== Macaca mulatta VAPB VAMP associated protein B and C ==

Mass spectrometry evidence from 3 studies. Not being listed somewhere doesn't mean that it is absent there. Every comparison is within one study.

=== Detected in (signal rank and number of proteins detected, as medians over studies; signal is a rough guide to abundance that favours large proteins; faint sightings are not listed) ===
• skeletal muscle	rank 360 of 2000 (1 study)
• frontal pole	rank 680 of 6000 (1 study)
• primary visual cortex	rank 310 of 1200 (1 study)
• entorhinal cortex	rank 350 of 1300 (1 study)
• superior temporal gyrus	rank 780 of 6000 (1 study)
• dorsolateral prefrontal cortex	rank 350 of 1100 (1 study)
• adrenal gland	rank 900 of 7100 (1 study)
• supramarginal gyrus	rank 890 of 6200 (1 study)
• hypothalamus	rank 910 of 6100 (1 study)
• hippocampus	rank 990 of 5800 (1 study)
• skin of back	rank 980 of 5300 (1 study)
• kidney	rank 1100 of 5900 (1 study)
• lung	rank 1200 of 6200 (1 study)
• aortic arch	rank 1100 of 4800 (1 study)
• fallopian tube	rank 1300 of 6400 (1 study)
• pituitary gland	rank 1400 of 7200 (1 study)
• heart	rank 950 of 3300 (1 study)
• cecum	rank 1400 of 6500 (1 study)
• liver	rank 1200 of 4900 (1 study)
• stomach	rank 1500 of 6600 (1 study)
• femoral artery	rank 1200 of 3500 (1 study)
• ileocecum	rank 1600 of 5300 (1 study)
• thymus	rank 1800 of 6800 (1 study)
• facial skin	rank 1300 of 3400 (1 study)
• duodenum	rank 1800 of 5900 (1 study)
• spleen	rank 1800 of 6400 (1 study)
• femoral vein	rank 1500 of 3300 (1 study)
• uterus	rank 1900 of 4800 (1 study)
• carotid artery	rank 1800 of 4500 (1 study)
• thyroid gland	rank 2200 of 5000 (1 study)
• ovary	rank 2300 of 4400 (1 study)
• pancreas	rank 2700 of 5300 (1 study)

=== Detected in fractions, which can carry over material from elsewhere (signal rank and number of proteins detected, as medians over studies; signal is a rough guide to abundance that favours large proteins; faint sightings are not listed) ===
• prefrontal cortex, heat-stable fraction	rank 250 of 1200 (1 study)